Pip5k1b, Phosphatidylinositol 4-phosphate 5-kinase type-1 beta, Mus musculus

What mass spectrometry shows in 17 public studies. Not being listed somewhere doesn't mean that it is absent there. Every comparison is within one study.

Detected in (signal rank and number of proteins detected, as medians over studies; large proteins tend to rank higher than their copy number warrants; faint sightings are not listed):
* MIN6 cells	no. 3200 of 8300 (1 study)
* small intestine	no. 3100 of 6900 (1 study)
* calvaria	no. 2700 of 4600 (1 study)
* hippocampus	no. 3300 of 6600 (4 studies, 850 to 5000)
* testis	no. 5900 of 9500 (2 studies, 5200 to 6700)
* brain	no. 6600 of 9700 (2 studies, 6300 to 6900)

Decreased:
* wild-type C. rodentium-attached cells (6 dpi) vs uninfected, in EpCAM+ colonic epithelial cells sorted from distal colon of C57BL/6 mice: 3.4× (n=3)
* CRM12 C. rodentium-attached cells (6 dpi) vs uninfected, in EpCAM+ colonic epithelial cells sorted from distal colon of C57BL/6 mice: 2.9× (n=3)
* CMTR1 conditional knockout (Emx1-Cre) vs wild type, in hippocampus of 10-week-old male mice: 1.3× (n=4)
* wild-type Citrobacter rodentium infection vs uninfected, in intestinal epithelial cells isolated from the colon of mice: 1.5× (n=2)

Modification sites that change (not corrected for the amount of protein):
* S445 phosphorylation (P70181): 30 min of epiblast-like cell induction vs untreated, in mouse embryonic stem cells (E14TG2a) differentiated towards epiblast-like cells: 8.5× lower (n=4)
* S445 and/or S448 phosphorylation (P70181): Ybx1 shRNA knockdown vs non-targeting shRNA, in mouse Ba/F3 pro-B cells expressing JAK2 V617F: 1.7× higher (n=4)
* S448 phosphorylation (P70181): quizartinib (24 h) vs untreated, in mouse Ba/F3 cells expressing FLT3-ITD with the insertion in the juxtamembrane domain: 3.1× higher (n=4)
* S448 phosphorylation (P70181): 30 min of epiblast-like cell induction vs untreated, in mouse embryonic stem cells (E14TG2a) differentiated towards epiblast-like cells: 8.5× lower (n=4)
* Y498 phosphotyrosine (P70181): Fgfr2 lacking exon 18 vs full-length Fgfr2, in mouse NMuMG mammary epithelial cells stably expressing the indicated construct: 4× higher (n=3)